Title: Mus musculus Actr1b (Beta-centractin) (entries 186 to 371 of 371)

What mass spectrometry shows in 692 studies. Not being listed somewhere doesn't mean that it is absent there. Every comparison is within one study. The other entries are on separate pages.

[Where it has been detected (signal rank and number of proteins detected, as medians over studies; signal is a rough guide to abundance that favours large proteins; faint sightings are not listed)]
  MII oocytes  #1400 of 2300 (1 study)
  leukemia stem cells  #2200 of 6100 (2 studies, 660 to 3800)
  rectus femoris muscle  #1500 of 2700 (1 study)
  embryo  #2200 of 5700 (1 study)
  kidney abscess (Mus musculus with Staphylococcus aureus)  #1300 of 2100 (1 study)
  2-cell embryo  #1400 of 2200 (1 study)
  neocortex  #2100 of 5100 (1 study)
  ovary  #2400 of 6900 (2 studies, 1400 to 3500)
  gonadal white adipocytes  #2600 of 7600 (1 study)
  gastrocnemius muscle  #1700 of 3400 (5 studies, 770 to 2100)
  4-cell embryo  #1300 of 2000 (1 study)
  pancreatic epithelial cells  #2200 of 5400 (1 study)
  osteoclasts  #1800 of 3400 (1 study)
  back skin  #1800 of 3600 (1 study)
  marginal zone B cells  #2100 of 4900 (1 study)
  splenic marginal zone B cells  #2100 of 4900 (1 study)
  colon epithelial cells  #2300 of 5800 (4 studies, 1200 to 3200)
  kidney (Mus musculus with Mouse kidney parvovirus)  #1400 of 2100 (1 study)
  Ba/F3 cells  #2200 of 5300 (2 studies, 1900 to 2600)
  cortical thymic epithelial cells  #1700 of 2900 (1 study)
  skin  #1600 of 2600 (3 studies, 950 to 4900)
  C2C12 myotubes  #1900 of 3700 (4 studies, 850 to 2300)
  1-cell embryo  #1500 of 2500 (1 study)
  hepatocytes  #2600 of 7100 (2 studies, 900 to 4300)
  preCFU-E bone marrow progenitors  #2100 of 4400 (1 study)
  intestinal epithelial cells  #2700 of 7300 (1 study)
  spleen  #2600 of 6800 (10 studies, middle half 2200 to 3500)
  pancreatic cancer organoids  #2300 of 5100 (1 study)
  cytotoxic T cells  #2600 of 6600 (5 studies, 1300 to 2800)
  fibroblasts  #2600 of 6400 (2 studies, 2100 to 3000)
  IMG microglial cells  #2800 of 7700 (2 studies, 2400 to 3300)
  immortalized macrophages  #1900 of 3400 (2 studies, 1100 to 2700)
  somites  #2800 of 7500 (1 study)
  anterior presomitic mesoderm  #2800 of 7500 (1 study)
  cardiac outflow tract  #2600 of 6200 (1 study)
  CD8+ T cells  #2700 of 6800 (9 studies, middle half 1700 to 3100)
  gastruloids  #2300 of 5000 (1 study)
  posterior presomitic mesoderm  #2800 of 7400 (1 study)
  spleen T cells  #1900 of 3300 (1 study)
  retinal progenitor cells  #2300 of 4700 (1 study)
  MPC3 cells  #1700 of 2500 (1 study)
  naive CD4+ T cells  #2100 of 3800 (1 study)
  immortalized bone marrow-derived macrophages  #2400 of 5100 (3 studies, 1000 to 3400)
  lens  #1900 of 3100 (2 studies, 1700 to 2100)
  AML cells  #2600 of 5600 (1 study)
  cortical cultures (Mus musculus with Human alphaherpesvirus 1)  #2200 of 4100 (1 study)
  forebrain excitatory neurons  #2300 of 4700 (1 study)
  bone marrow inflammatory monocytes  #2800 of 6700 (1 study)
  RAW264.7 cells  #2500 of 5100 (4 studies, 1300 to 3200)
  kidney medullary cells  #2300 of 4200 (1 study)
  bone marrow pro/pre-B cells  #2300 of 4200 (1 study)
  podocytes  #2600 of 5500 (2 studies, 1300 to 3900)
  cancer-associated fibroblasts  #2600 of 5500 (1 study)
  bone marrow neutrophils  #2300 of 4200 (1 study)
  hepatoma cells  #3300 of 8600 (1 study)
  distal colon  #2800 of 6000 (1 study)
  gastric epithelial cells  #2400 of 4400 (1 study)
  AML12 cells  #2300 of 4100 (3 studies, 2200 to 2400)
  Th17 cells  #2500 of 4600 (2 studies, 1600 to 3400)
  mast cells  #3000 of 6600 (1 study)
  preosteoclasts  #2800 of 5600 (1 study)
  small intestine epithelium  #2600 of 4900 (1 study)
  MIN6 cells  #2000 of 3000 (1 study)
  fetal liver HSPCs  #2400 of 3800 (1 study)
  ileum  #3000 of 6100 (1 study)
  blood basophils  #2400 of 3700 (1 study)
  blood progenitor cells  #3500 of 8300 (1 study)
  spinal cord macrophages  #3600 of 8400 (1 study)
  lymph node T cells  #3300 of 7000 (1 study)
  MEF cells  #2800 of 5100 (1 study)
  proximal colon  #3100 of 5900 (1 study)
  T cells  #3300 of 6800 (2 studies, 3200 to 3400)
  splenic red pulp macrophages  #3200 of 6400 (1 study)
  neural progenitor cells  #2800 of 4600 (2 studies, 1400 to 4100)
  cardiomyocytes  #3100 of 5800 (2 studies, 2500 to 3700)
  γδT17 cells  #3200 of 6100 (1 study)
  hematopoietic stem cells  #2900 of 5100 (2 studies, 860 to 5000)
  Hoxb8-derived neutrophils  #2600 of 3900 (1 study)
  intestine  #3700 of 8000 (1 study)
  lung adenocarcinoma cells  #3100 of 5500 (1 study)
  CD4+ T cells  #3600 of 7100 (7 studies, 1200 to 4500)
  T-cell blasts  #2800 of 4100 (1 study)
  spleen B cells  #3400 of 5900 (2 studies, 2500 to 4200)
  Hoxb8 progenitor cells  #3000 of 4800 (1 study)
  large intestine  #3800 of 7300 (1 study)
  stomach  #3900 of 7700 (3 studies, 2800 to 3900)
  spinal cord stem cell cultures  #3200 of 4900 (1 study)
  B cells  #3800 of 6800 (2 studies, 2700 to 4900)
  forearm bone  #3700 of 6400 (1 study)
  activated CD4+ T cells  #3300 of 4800 (1 study)
  J774A.1 cells  #3800 of 5900 (1 study)
  embryo head  #4300 of 7400 (1 study)
  B16-F10 cells  #4400 of 7400 (1 study)
  CGR8 cells  #4000 of 6000 (1 study)
  femur  #4100 of 6200 (1 study)
  gonadal adipose tissue  #4300 of 6400 (1 study)

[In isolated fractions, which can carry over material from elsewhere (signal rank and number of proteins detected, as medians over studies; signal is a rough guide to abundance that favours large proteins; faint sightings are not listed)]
  cerebral cortex, cytosol  #280 of 8200 (1 study)
  hippocampus, cytosol  #300 of 7800 (1 study)
  heart left ventricle, soluble fraction  #250 of 3800 (1 study)
  MC3T3-E1 cells, matrix vesicles  #190 of 1600 (1 study)
  retina, membranes  #360 of 4200 (1 study)
  cerebral cortex, synaptoneurosomes  #520 of 8600 (1 study)
  inferior colliculus, synaptosome-enriched P2 fraction  #450 of 4700 (1 study)
  bone marrow-derived dendritic cells, phagosomes  #350 of 2300 (1 study)
  macrophages, ribosomes  #290 of 1400 (1 study)
  SCLC cells, extracellular vesicles  #400 of 2300 (1 study)
  hippocampus, synaptosomes  #580 of 4800 (5 studies, 430 to 1200)
  striatum synaptosomes, synaptosomes  #430 of 2500 (1 study)
  cortical neuron neurites, neurites  #630 of 4500 (1 study)
  brain, extracellular vesicles  #460 of 2300 (2 studies, 140 to 780)
  brain microvessels, microvascular fragments  #940 of 9100 (1 study)
  cortical neuron soma, soma  #790 of 5800 (1 study)
  cerebral cortex, synaptosomes  #850 of 6400 (2 studies, 420 to 1300)
  synaptosomes  #520 of 2300 (2 studies, 420 to 630)
  hippocampus, P2 membrane fraction  #590 of 2900 (1 study)
  9091 pancreatic cancer cells, culture medium  #580 of 2700 (1 study)
  neocortex, 80S ribosomes  #540 of 2200 (1 study)
  frontal cortex, synaptosomes  #630 of 3000 (1 study)
  pancreatic cancer cells, culture medium  #600 of 2800 (1 study)
  iKras PDAC cells, OOPS organic phase  #620 of 2800 (1 study)
  heart, membranes  #630 of 2700 (1 study)
  lung, nuclear extract  #1000 of 7400 (1 study)
  brain, nucleus  #680 of 3100 (1 study)
  striatum, synaptosomes  #1100 of 7800 (1 study)
  C2C12 cells, nucleus  #1000 of 5800 (1 study)
  brain, membranes  #880 of 4000 (2 studies, 510 to 1300)
  8661 pancreatic cancer cells, culture medium  #750 of 2600 (1 study)
  brain, pericentric heterochromatin  #780 of 2800 (1 study)
  C2C12 cells, cytoplasm  #1300 of 6900 (1 study)
  brain and spinal cord, myelin  #1000 of 4400 (1 study)
  brain, synaptic vesicles  #890 of 3100 (1 study)
  embryonic stem cells, nucleus  #1300 of 5400 (2 studies, 1200 to 1300)
  kidney, nuclear extract  #1600 of 7200 (1 study)
  bone marrow, cytoplasm  #2100 of 7300 (1 study)

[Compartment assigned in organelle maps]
  cytosol  RAW264.7 cells
  cytoplasm  liver

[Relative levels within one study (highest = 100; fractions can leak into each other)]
  skeletal muscle 100, telencephalon 68, cerebellum 59, spleen 58, down to liver 25
  brain 100, kidney 52, liver 33
  cultured microglia 100, BV-2 cells 53, microglia 26
  brain 100, kidney 55, liver 42
  brain 100, lung 69, kidney 50, large intestine 49, down to liver 22
  dorsal spinal cord 100, dorsal root ganglion 75, sciatic nerve 56, paw skin 36
  fractions of 4T1 cells: 2800 g pellet 100, small extracellular vesicles 53, large extracellular vesicles 46, blebbisomes 44, down to motile vesicles 8

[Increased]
  conditioned medium of lethally irradiated mouse 3T3-J2 fibroblast feeder cells | low-quality vs standard-quality feeder layer, medium at 16 h | 2.5-fold (n=3)
  brain of C57BL/6J mice | 4 weeks vs 1 week of age | 2.4-fold (n=9)
  mouse embryonic stem cell-derived gastruloids | 96 h vs 0 h | 1.6-fold (n=3)
  mouse embryonic stem cell-derived gastruloids | 120 h vs 0 h | 1.9-fold (n=3)
  mini-gut organoids grown from mouse Lgr5+ intestinal stem cells in Matrigel | differentiated enterocyte-like state (Wnt inhibition with IWP-2) vs crypt-like state (Wnt stimulation with CHIR99021) | 1.5-fold (n=3)
  mini-gut organoids grown in Matrigel from mouse Lgr5+ intestinal stem cells | differentiated (Wnt inhibition, IWP-2) vs crypt-like (Wnt stimulation, CHIR99021) | 1.5-fold (n=3)
  whole lenses of postnatal day 30 C57BL/6J mice vs whole lenses of postnatal day 1 C57BL/6J mice | postnatal day 30 vs postnatal day 1, wild type | 1.6-fold (n=3)
  livers of 5-week-old HyD-LIR flox/flox mice | hepatocyte-specific HyD-LIR-Venus expression (Alb-Cre) vs HyD-LIR flox/flox control without Cre | 1.4-fold
  livers of adult female mice after 24 h fasting | hepatocyte Tsc1 knockout with RagA GTP vs wild type | 1.3-fold (n=4)
  mouse lung tumor-derived cells expressing Eml4-Alk variant 3 | lorlatinib vs DMSO | 2-fold (n=4)

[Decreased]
  primary B cells from mouse lymph nodes | activated vs naive | 1.5-fold (n=3)
  blastocysts from C57BL/6J female x PWK/PhJ male mice, cultured in vitro from 8-cell embryos vs full-grown oocytes of C57BL/6J female mice | blastocyst vs full-grown oocyte | 1.7-fold (n=2)
  EpCAM+ colonic epithelial cells sorted from distal colon of C57BL/6 mice | wild-type C. rodentium-attached cells (6 dpi) vs uninfected | 1.5-fold (n=3)
  EpCAM+ colonic epithelial cells sorted from distal colon of C57BL/6 mice | CRM12 C. rodentium-attached cells (6 dpi) vs uninfected | 1.4-fold (n=3)
  mouse E14 embryonic stem cells | mTOR inhibitor (48 h) vs untreated | 1.7-fold (n=3)
  intestinal epithelial cells isolated from the colon of mice | wild-type Citrobacter rodentium infection vs uninfected | 1.4-fold (n=2)
  matrix vesicles isolated from extracellular matrix of MC3T3-E1 mouse osteoblast cultures | day 21 vs day 7 of osteogenic differentiation | 1.5-fold (n=3)

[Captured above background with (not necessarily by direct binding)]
  benzonase-treated chromatin immunoprecipitates from formaldehyde-crosslinked liver of C57BL/6N mice | PROX1 pull-down vs IgG control, with benzonase | quantified only in PROX1 (n=4)
  streptavidin pull-downs from medial forebrain bundle of adult mice with APEX2 expressed in dopaminergic neurons | APEX2 labeling vs APEX2-negative control | quantified only in MFB APEX2 (n=4)
  RIME antibody pull-downs from mouse Neuro-2a cells | anti-ARGLU1 pull-down vs IgG, both dexamethasone-treated | 43-fold (n=2)
  pull-downs with biotinylated peptides from sciatic nerve axoplasm of mice | R4 peptide pull-down vs N4 control peptide pull-down | quantified only in R4 peptide (n=3)
  streptavidin pull-downs from striatum of adult mice with APEX2 expressed in dopaminergic neurons | APEX2 labeling vs APEX2-negative control | quantified only in Str APEX2 (n=4)
  immunoprecipitates from nuclear extracts of mouse testis | anti-PRDM9 antibody IP vs rabbit serum mock IP | quantified only in anti-PRDM9 IP (n=3)
  anti-KLF5 and control IgG immunoprecipitations from mouse trophoblast stem cells | KLF5 antibody pull-down vs IgG control | quantified only in TSC KLF5 (n=3)
  streptavidin pull-downs from ventral midbrain of adult mice with APEX2 expressed in dopaminergic neurons | APEX2 labeling vs APEX2-negative control | quantified only in VM APEX2 (n=4)

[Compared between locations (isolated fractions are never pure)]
  extracellular vesicles from mouse 4T1 breast cancer cells | MoVes vs small EVs | 5.7-fold lower (n=3)
  extracellular vesicles from mouse 4T1 breast cancer cells | MoVes vs large EVs | 6.3-fold lower (n=3)
  Mus musculus | isolated brain endothelial cells vs full brain tissue | 4.4-fold lower (n=4)
  Mus musculus | GFP-positive interneurons vs GFP-negative cells, both sham | 3.8-fold higher (n=6)
  Mus musculus | kidney vs brain | 1.9-fold lower (n=2)
  Mus musculus nuclear extract | kidney vs liver, ZT4 | 1.8-fold higher (n=3)
  Mus musculus nuclear extract | kidney vs liver, ZT7 | 2-fold higher (n=3)
  Mus musculus nuclear extract | kidney vs liver, ZT10 | 2.1-fold higher (n=3)
  Mus musculus | liver vs brain | 3-fold lower (n=2)
  Mus musculus liver | pericentric heterochromatin vs whole nuclei, liver | 20-fold lower (n=3)
  Mus musculus | liver vs brain | 2.4-fold lower (n=2)
  Mus musculus membranes | lung vs liver | 9.9-fold higher (n=3)
  Mus musculus nuclear extract | lung vs liver, ZT7 | 2.5-fold higher (n=3)
  Mus musculus nuclear extract | lung vs liver, ZT10 | 3-fold higher (n=3)
  Mus musculus | outer nuclear layer vs photoreceptor segments, in control mice | 2-fold lower (n=6)
  myosin-heavy-chain-immunolabeled, laser-microdissected skeletal muscle fibers from soleus and tibialis anterior of wild-type mice | type IIb vs type I fibers | 4-fold lower (n=15)
  myosin-heavy-chain-immunolabeled, laser-microdissected skeletal muscle fibers from soleus and tibialis anterior of wild-type mice | type IIx vs type IIb fibers | 9.2-fold higher (n=13)